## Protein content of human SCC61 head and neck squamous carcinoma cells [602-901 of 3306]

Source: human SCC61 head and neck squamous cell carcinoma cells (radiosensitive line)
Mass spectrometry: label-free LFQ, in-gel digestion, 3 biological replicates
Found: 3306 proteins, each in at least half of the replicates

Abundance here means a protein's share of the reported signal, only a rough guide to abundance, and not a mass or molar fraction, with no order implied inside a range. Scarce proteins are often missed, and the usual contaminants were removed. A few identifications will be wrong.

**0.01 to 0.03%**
gene name,accession,name
ABCE1,P61221,ATP-binding cassette sub-family E member 1
ABCF1,Q8NE71,ATP-binding cassette sub-family F member 1
ACAT1,P24752,"Acetyl-CoA acetyltransferase, mitochondrial"
ACO2,A2A274,"Aconitate hydratase, mitochondrial"
ACOT7,O00154,Cytosolic acyl coenzyme A thioester hydrolase
ACSL3,O95573,Fatty acid CoA ligase Acsl3
ACTBL2,Q562R1,Beta-actin-like protein 2
ACTR1A,P61163,Alpha-centractin
ADRM1,Q16186,Proteasomal ubiquitin receptor ADRM1
ADSS2,P30520,Adenylosuccinate synthetase isozyme 2
AIFM1,O95831,"Apoptosis-inducing factor 1, mitochondrial"
AIMP2,Q13155,Aminoacyl tRNA synthase complex-interacting multifunctional protein 2
AK1,Q5T9B7,Adenylate kinase isoenzyme 1
AK4,P27144,"Adenylate kinase 4, mitochondrial"
ALDOC,P09972,Fructose-bisphosphate aldolase C
ANP32E,Q9BTT0,Acidic leucine-rich nuclear phosphoprotein 32 family member E
ANXA11,P50995,Annexin A11
ANXA4,P09525,Annexin A4
AP2A1,O95782,AP-2 complex subunit alpha-1
AP3B1,O00203,AP-3 complex subunit beta-1
ARHGAP1,Q07960,Rho GTPase-activating protein 1
ARPC3,O15145,Actin-related protein 2/3 complex subunit 3
ARPC4-TTLL3,F8WCF6,Actin-related protein 2/3 complex subunit 4
ATP5F1C,P36542,"ATP synthase F(1) complex subunit gamma, mitochondrial"
ATP5PB,P24539,"ATP synthase peripheral stalk subunit b, mitochondrial"
ATP5PO,P48047,"ATP synthase peripheral stalk subunit OSCP, mitochondrial"
ATXN2L,Q8WWM7,Ataxin-2-like protein
B2M,H0YL18,Beta-2-microglobulin
BAT3,A0A024RCR6,Large proline-rich protein BAG6
BCL2L2,Q92843,Bcl-2-like protein 2
BLVRA,P53004,Biliverdin reductase A
BOLA2,Q9H3K6,BolA-like protein 2
BRINP2,Q9C0B6,BMP/retinoic acid-inducible neural-specific protein 2
BSG,P35613,Basigin
BZW2,E7ETZ4,Basic leucine zipper and W2 domain-containing protein 2
C7orf50,C9JQV0,Cholesin
CAD,F8VPD4,CAD protein
CALM1,E7ETZ0,Calmodulin
CAPNS1,P04632,Calpain small subunit 1
CARS,B4DKY1,"Cysteine--tRNA ligase, cytoplasmic"
CCDC19,A0A087WUV1,"Coiled-coil domain-containing protein 19, mitochondrial"
CD109,Q6YHK3,CD109 antigen
CD59,E9PNW4,CD59 glycoprotein
CDH1,P12830,Cadherin-1
CHORDC1,Q9UHD1,Cysteine and histidine-rich domain-containing protein 1
CIAPIN1,Q6FI81,Anamorsin
CKAP5,Q14008,Cytoskeleton-associated protein 5
CLIC4,Q9Y696,Chloride intracellular channel protein 4
CLIP1,P30622,CAP-Gly domain-containing linker protein 1
CLUH,K7EIG1,Clustered mitochondria protein homolog
CNBP,P62633,CCHC-type zinc finger nucleic acid binding protein
CNDP2,Q96KP4,Cytosolic non-specific dipeptidase
CNN3,Q15417,Calponin-3
COL17A1,Q9UMD9,Collagen alpha-1(XVII) chain
COMT,P21964,Catechol O-methyltransferase
COPB2,P35606,Coatomer subunit beta'
COPE,M0QXB4,Coatomer subunit epsilon
COPS4,D6RFN0,COP9 signalosome complex subunit 4
CPNE1,B0QZ18,Copine-1
CROCC,B1AKD8,Rootletin
CSRP1,P21291,Cysteine and glycine-rich protein 1
CTNNB1,B4DGU4,Catenin beta-1
CTPS1,P17812,CTP synthase 1
CYB5B,H3BUX2,Cytochrome b5 type B
CYCS,C9JFR7,Cytochrome c
CYFIP1,Q7L576,Cytoplasmic FMR1-interacting protein 1
CYR61,A0A087WVM3,Protein CYR61
DARS1,P14868,"Aspartate--tRNA ligase, cytoplasmic"
DAZAP1,K7EQ55,DAZ-associated protein 1
DCTN3,X6RCK5,Dynactin subunit 3
DDRGK1,Q96HY6,DDRGK domain-containing protein 1
DDT,P30046,D-dopachrome decarboxylase
DDX46,A0A0C4DG89,Probable ATP-dependent RNA helicase DDX46
DENR,O43583,Density-regulated protein
DHX15,O43143,ATP-dependent RNA helicase DHX15
DNAJB11,Q9UBS4,DnaJ homolog subfamily B member 11
DNM1L,O00429,Dynamin-1-like protein
DNM2,P50570,Dynamin-2
DRG1,Q9Y295,Developmentally-regulated GTP-binding protein 1
DTYMK,P23919,Thymidylate kinase
DUT,P33316,"Deoxyuridine 5'-triphosphate nucleotidohydrolase, mitochondrial"
DYNLL1,P63167,"Dynein light chain 1, cytoplasmic"
EIF1AX,P47813,"Eukaryotic translation initiation factor 1A, X-chromosomal"
EIF2A,Q9BY44,Eukaryotic translation initiation factor 2A
EIF2AK2,P19525,"Interferon-induced, double-stranded RNA-activated protein kinase"
EIF3D,O15371,Eukaryotic translation initiation factor 3 subunit D
EIF3K,Q9UBQ5,Eukaryotic translation initiation factor 3 subunit K
EIF3M,Q7L2H7,Eukaryotic translation initiation factor 3 subunit M
EIF4E,D6RBW1,Eukaryotic translation initiation factor 4E
EIF5,P55010,Eukaryotic translation initiation factor 5
ELAVL1,Q15717,ELAV-like protein 1
EPCAM,B5MCA4,Epithelial cell adhesion molecule
EPHA2,P29317,Ephrin type-A receptor 2
ERLIN2,E5RHW4,Erlin-2
ERO1A,Q96HE7,ERO1-like protein alpha
ESYT1,Q9BSJ8,Extended synaptotagmin-1
ETF1,B7Z7P8,Eukaryotic peptide chain release factor subunit 1
EWSR1,A0A0D9SFL3,RNA-binding protein EWS
F11R,Q9Y624,Junctional adhesion molecule A
FAH,P16930,Fumarylacetoacetase
FAM3C,Q92520,Protein FAM3C
FARSB,Q9NSD9,Phenylalanine--tRNA ligase beta subunit
FBL,P22087,rRNA 2'-O-methyltransferase fibrillarin
FKBP1A,P62942,Peptidyl-prolyl cis-trans isomerase FKBP1A
FXR1,B4DXZ6,Fragile X mental retardation syndrome-related protein 1
G3BP2,Q9UN86,Ras GTPase-activating protein-binding protein 2
GAPVD1,Q14C86,GTPase-activating protein and VPS9 domain-containing protein 1
GFPT1,Q06210,Glutamine--fructose-6-phosphate aminotransferase [isomerizing] 1
GIPC1,O14908,PDZ domain-containing protein GIPC1
GLO1,Q04760,Lactoylglutathione lyase
GNAS,Q5JWF2,Guanine nucleotide-binding protein G(s) subunit alpha isoforms XLas
GNB2,P62879,Guanine nucleotide-binding protein G(I)/G(S)/G(T) subunit beta-2
GOLGA3,Q08378,Golgin subfamily A member 3
GPC1,P35052,Glypican-1
GRPEL1,Q9HAV7,"GrpE protein homolog 1, mitochondrial"
GSPT1,P15170,Eukaryotic peptide chain release factor GTP-binding subunit ERF3A
GSS,P48637,Glutathione synthetase
GTF2F2,P13984,General transcription factor IIF subunit 2
H1-5,P16401,Histone H1.5
H3C1,P68431,Histone H3.1
HADHB,P55084,"Trifunctional enzyme subunit beta, mitochondrial"
HIST1H2BC,B2R4S9,Histone H2B
HMGB2,P26583,High mobility group protein B2
HNRNPDL,A0A087WUK2,Heterogeneous nuclear ribonucleoprotein D-like
HNRNPH3,P31942,Heterogeneous nuclear ribonucleoprotein H3
HNRNPR,O43390,Heterogeneous nuclear ribonucleoprotein R
HNRNPUL1,A0A0A0MRA5,Heterogeneous nuclear ribonucleoprotein U-like protein 1
HSD17B10,Q99714,3-hydroxyacyl-CoA dehydrogenase type-2
HSD17B4,P51659,Peroxisomal multifunctional enzyme type 2
HSDL2,Q6YN16,Hydroxysteroid dehydrogenase-like protein 2
HUWE1,Q7Z6Z7,E3 ubiquitin-protein ligase HUWE1
IDE,P14735,Insulin-degrading enzyme
IDH3A,P50213,"Isocitrate dehydrogenase [NAD] subunit alpha, mitochondrial"
ILKAP,Q9H0C8,Integrin-linked kinase-associated serine/threonine phosphatase 2C
INTS7,Q9NVH2,Integrator complex subunit 7
IPO4,Q8TEX9,Importin-4
ISG15,A0A096LNZ9,Ubiquitin-like protein ISG15
KIAA0368,J3KN16,Proteasome-associated protein ECM29 homolog
LARS1,Q9P2J5,"Leucine--tRNA ligase, cytoplasmic"
LGALS3BP,Q08380,Galectin-3-binding protein
LRRC47,Q8N1G4,Leucine-rich repeat-containing protein 47
LRRFIP1,Q32MZ4,Leucine-rich repeat flightless-interacting protein 1
MAP2K1,Q02750,Dual specificity mitogen-activated protein kinase kinase 1
MAP2K2,P36507,Dual specificity mitogen-activated protein kinase kinase 2
MAPK1,P28482,Mitogen-activated protein kinase 1
MARCKS,A0A087WZH7,Myristoylated alanine-rich C-kinase substrate
MARS1,P56192,"Methionine--tRNA ligase, cytoplasmic"
MCM5,P33992,DNA replication licensing factor MCM5
MCTS1,Q9ULC4,Malignant T-cell-amplified sequence 1
MISP,Q8IVT2,Mitotic interactor and substrate of PLK1
MLEC,Q14165,Malectin
MTAP,B4DUC8,S-methyl-5-thioadenosine phosphorylase
MTCL1,Q9Y4B5,Microtubule cross-linking factor 1
MTDH,Q86UE4,Protein LYRIC
MYDGF,Q969H8,Myeloid-derived growth factor
MYH14,Q7Z406,Myosin-14
MYL12A,J3QRS3,Myosin regulatory light chain 12A
NAA10,P41227,N-alpha-acetyltransferase 10
NAA15,Q9BXJ9,"N-alpha-acetyltransferase 15, NatA auxiliary subunit"
NAA50,E7EQ69,N-alpha-acetyltransferase 50
NARS1,O43776,"Asparagine--tRNA ligase, cytoplasmic"
NCAPD2,Q15021,Condensin complex subunit 1
NCEH1,A0A0A0MTJ9,Neutral cholesterol ester hydrolase 1
NHERF1,O14745,Na(+)/H(+) exchange regulatory cofactor NHE-RF1
NIT2,Q9NQR4,Omega-amidase NIT2
NRD1,B1AKJ5,Nardilysin
NSDHL,Q15738,"Sterol-4-alpha-carboxylate 3-dehydrogenase, decarboxylating"
NSUN4,Q96CB9,5-cytosine rRNA methyltransferase NSUN4
NUP155,O75694,Nuclear pore complex protein Nup155
NUP93,Q8N1F7,Nuclear pore complex protein Nup93
OAS3,Q9Y6K5,2'-5'-oligoadenylate synthase 3
PAK2,Q13177,Serine/threonine-protein kinase PAK 2
PCNP,Q8WW12,PEST proteolytic signal-containing nuclear protein
PDAP1,Q13442,28 kDa heat- and acid-stable phosphoprotein
PDE4D,Q08499,"3',5'-cyclic-AMP phosphodiesterase 4D"
PDLIM5,Q96HC4,PDZ and LIM domain protein 5
PDXK,O00764,Pyridoxal kinase
PGD,P52209,"6-phosphogluconate dehydrogenase, decarboxylating"
PGM1,P36871,Phosphoglucomutase-1
PHB1,P35232,Prohibitin 1
PHB2,J3KPX7,Prohibitin-2
PHGDH,O43175,D-3-phosphoglycerate dehydrogenase
PKP3,Q9Y446,Plakophilin-3
PNP,P00491,Purine nucleoside phosphorylase
PPIF,P30405,"Peptidyl-prolyl cis-trans isomerase F, mitochondrial"
PPME1,Q9Y570,Protein phosphatase methylesterase 1
PPP1R7,Q15435,Protein phosphatase 1 regulatory subunit 7
PPP2CA,P67775,Serine/threonine-protein phosphatase 2A catalytic subunit alpha isoform
PREP,P48147,Prolyl endopeptidase
PRPF40A,O75400,Pre-mRNA-processing factor 40 homolog A
PRPF8,Q6P2Q9,Pre-mRNA-processing-splicing factor 8
PRPS2,P11908,Ribose-phosphate pyrophosphokinase 2
PSMB3,P49720,Proteasome subunit beta type-3
PSMD12,O00232,26S proteasome non-ATPase regulatory subunit 12
PSMD5,Q16401,26S proteasome non-ATPase regulatory subunit 5
PSMD6,Q15008,26S proteasome non-ATPase regulatory subunit 6
PSMD8,R4GMR5,26S proteasome non-ATPase regulatory subunit 8
PSMD9,F5H5V4,26S proteasome non-ATPase regulatory subunit 9
PTGES,O14684,Prostaglandin E synthase
RAB10,P61026,Ras-related protein Rab-10
RAB2A,P61019,Ras-related protein Rab-2A
RALA,P11233,Ras-related protein Ral-A
RALY,Q9UKM9,RNA-binding protein Raly
RBM39,Q14498,RNA-binding protein 39
RBM4,Q9BWF3,RNA-binding protein 4
RCC2,Q9P258,Protein RCC2
RCN2,Q14257,Reticulocalbin-2
REXO2,Q9Y3B8,"Oligoribonuclease, mitochondrial"
RFC4,P35249,Replication factor C subunit 4
RHOC,Q5JR08,Rho-related GTP-binding protein RhoC
RNPEP,Q9H4A4,Aminopeptidase B
RPL36,Q9Y3U8,Large ribosomal subunit protein eL36
RPL38,P63173,Large ribosomal subunit protein eL38
RPN2,P04844,Dolichyl-diphosphooligosaccharide--protein glycosyltransferase subunit 2
RPS15A,P62244,Small ribosomal subunit protein uS8
RPS21,Q8WVC2,40S ribosomal protein S21
RPS24,E7ETK0,40S ribosomal protein S24
RPS28,P62857,Small ribosomal subunit protein eS28
RRM1,P23921,Ribonucleoside-diphosphate reductase large subunit
RTCB,Q9Y3I0,RNA-splicing ligase RtcB homolog
RTRAF,Q9Y224,"RNA transcription, translation and transport factor protein"
RUVBL1,Q9Y265,RuvB-like 1
S100A16,Q96FQ6,Protein S100-A16
SAE1,Q9UBE0,SUMO-activating enzyme subunit 1
SAMD9,Q5K651,Sterile alpha motif domain-containing protein 9
SAR1A,Q9NR31,Small COPII coat GTPase SAR1A
SARG,Q9BW04,Specifically androgen-regulated gene protein
SART3,Q15020,"Spliceosome associated factor 3, U4/U6 recycling protein"
SBDS,A0A087X020,Ribosome maturation protein SBDS
SCRN1,Q12765,Secernin-1
SEC16A,O15027,Protein transport protein Sec16A
SEC61B,P60468,Protein transport protein Sec61 subunit beta
SERPINB6,A0A024QZX5,Serpin B6
SERPINE1,P05121,Plasminogen activator inhibitor 1
SF1,Q15637,Splicing factor 1
SF3A3,Q12874,Splicing factor 3A subunit 3
SH3GL1,Q99961,Endophilin-A2
SLC1A5,Q15758,Neutral amino acid transporter B(0)
SNRNP200,O75643,U5 small nuclear ribonucleoprotein 200 kDa helicase
SNRNP70,P08621,U1 small nuclear ribonucleoprotein 70 kDa
SNRPD3,P62318,Small nuclear ribonucleoprotein Sm D3
SPATS2L,Q9NUQ6,SPATS2-like protein
SQSTM1,Q13501,Sequestosome-1
SRP68,Q9UHB9,Signal recognition particle subunit SRP68
SRP72,O76094,Signal recognition particle subunit SRP72
SRPRB,Q9Y5M8,Signal recognition particle receptor subunit beta
SRRM1,A9Z1X7,Serine/arginine repetitive matrix protein 1
SRRT,Q9BXP5,Serrate RNA effector molecule homolog
SRSF5,Q13243,Serine/arginine-rich splicing factor 5
SRSF9,Q13242,Serine/arginine-rich splicing factor 9
SSR1,P43307,Translocon-associated protein subunit alpha
SSR4,P51571,Translocon-associated protein subunit delta
STAT3,P40763,Signal transducer and activator of transcription 3
STAU1,O95793,Double-stranded RNA-binding protein Staufen homolog 1
SUCLG2,Q96I99,"Succinate--CoA ligase [GDP-forming] subunit beta, mitochondrial"
SUGT1,Q9Y2Z0,Protein SGT1 homolog
TACSTD2,P09758,Tumor-associated calcium signal transducer 2
TARDBP,Q13148,TAR DNA-binding protein 43
TBC1D2,Q9BYX2,TBC1 domain family member 2A
TBCA,E5RIW3,Tubulin-specific chaperone A
TFG,Q92734,Protein TFG
THRAP3,Q9Y2W1,Thyroid hormone receptor-associated protein 3
TMED10,P49755,Transmembrane emp24 domain-containing protein 10
TMED9,Q9BVK6,Transmembrane emp24 domain-containing protein 9
TMEM40,Q8WWA1,Transmembrane protein 40
TOMM34,Q15785,Mitochondrial import receptor subunit TOM34
TRA2B,P62995,Transformer-2 protein homolog beta
TRIM25,Q14258,E3 ubiquitin/ISG15 ligase TRIM25
TRIP13,Q15645,Pachytene checkpoint protein 2 homolog
TRMT112,F5GX77,Multifunctional methyltransferase subunit TRM112-like protein
TTC1,Q99614,Tetratricopeptide repeat protein 1
TTLL12,Q14166,Tubulin--tyrosine ligase-like protein 12
TUBA1C,F5H5D3,Tubulin alpha-1C chain
TUBA4A,P68366,Tubulin alpha-4A chain
TUBB6,Q9BUF5,Tubulin beta-6 chain
TUBB8,Q3ZCM7,Tubulin beta-8 chain
TWF1,Q12792,Twinfilin-1
TXNL1,O43396,Thioredoxin-like protein 1
U2AF1,Q01081,Splicing factor U2AF 35 kDa subunit
U2AF2,P26368,Splicing factor U2AF 65 kDa subunit
U2SURP,O15042,U2 snRNP-associated SURP motif-containing protein
UAP1,Q16222,UDP-N-acetylhexosamine pyrophosphorylase
UBA2,Q9UBT2,SUMO-activating enzyme subunit 2
UBA6,A0AVT1,Ubiquitin-like modifier-activating enzyme 6
UBE2D3,A0A087WY85,Ubiquitin-conjugating enzyme E2 D3
UBE2K,P61086,Ubiquitin-conjugating enzyme E2 K
UBE2M,P61081,NEDD8-conjugating enzyme Ubc12
UFD1,Q92890,Ubiquitin recognition factor in ER-associated degradation protein 1
UGGT1,Q9NYU2,UDP-glucose:glycoprotein glucosyltransferase 1
UQCRC1,P31930,"Cytochrome b-c1 complex subunit 1, mitochondrial"
UQCRC2,P22695,"Cytochrome b-c1 complex subunit 2, mitochondrial"
VASP,P50552,Vasodilator-stimulated phosphoprotein
VDAC2,P45880,Non-selective voltage-gated ion channel VDAC2
XPNPEP1,Q9NQW7,Xaa-Pro aminopeptidase 1
XPO5,Q9HAV4,Exportin-5
YBX3,P16989,Y-box-binding protein 3
ZC3H12D,A2A288,Probable ribonuclease ZC3H12D
ZC3H15,Q8WU90,Zinc finger CCCH domain-containing protein 15
ZRANB2,A0A0C4DGV5,Zinc finger Ran-binding domain-containing protein 2
ZYX,Q15942,Zyxin